Title: Hbz, Hemoglobin subunit zeta, Mus musculus

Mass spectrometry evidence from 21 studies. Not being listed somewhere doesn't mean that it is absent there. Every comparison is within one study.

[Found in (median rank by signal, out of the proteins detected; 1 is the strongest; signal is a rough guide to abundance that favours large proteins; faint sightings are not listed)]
embryo head	no. 11 of 7400 (1 study)
reticulocytes	no. 7 of 2000 (1 study)
head	no. 15 of 5800 (1 study)
cardiac outflow tract	no. 18 of 6200 (1 study)
amniotic fluid	no. 9 of 530 (1 study)
tail tendon	no. 90 of 2300 (1 study)
fetal liver HSPCs	no. 150 of 3800 (1 study)
feces	no. 77 of 990 (1 study)
embryonic heart ventricle	no. 59 of 500 (1 study)
embryonic cerebral cortex	no. 300 of 6200 (2 studies, 160 to 440)
tendon	no. 230 of 2300 (1 study)
cortical GFP-negative cells	no. 1100 of 3200 (1 study)
back skin	no. 1200 of 3600 (1 study)
blood progenitor cells	no. 2500 of 8300 (1 study)
heart left ventricle	no. 1900 of 2900 (1 study)
spleen	no. 5500 of 8300 (2 studies, 5200 to 5900)

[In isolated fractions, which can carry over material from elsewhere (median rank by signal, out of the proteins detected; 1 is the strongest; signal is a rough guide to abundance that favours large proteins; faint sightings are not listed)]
pancreas, soluble fraction	no. 120 of 4000 (1 study)
frontal cortex, synaptosomes	no. 740 of 3000 (1 study)

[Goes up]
cortex of E15.5 mouse embryos | Yamanaka factor induction (i4F-NES) vs control | 1.6× (n=4)

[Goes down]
amniotic fluid of mouse fetuses | day 17 vs day 15 | 4.4× (n=3)
amniotic fluid of mouse fetuses | day 17 vs day 11 | 45× (n=3)
sorted Lin-Sca1+c-Kit+ hematopoietic stem and progenitor cells from E16.5 fetal liver of mice | Becn1 knockout vs wild type, E16.5 | 5.3× (n=3)
neocortex lysate of CD-1 mice | P0 vs E17 | 2× (n=3)
spleen of C57BL/6J mice | 4 weeks vs 1 week of age | 6.3× (n=10)

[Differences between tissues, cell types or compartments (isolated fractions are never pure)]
Mus musculus | GFP-positive interneurons vs GFP-negative cells, both from sham mice | quantified only in Sham GFP- (n=6)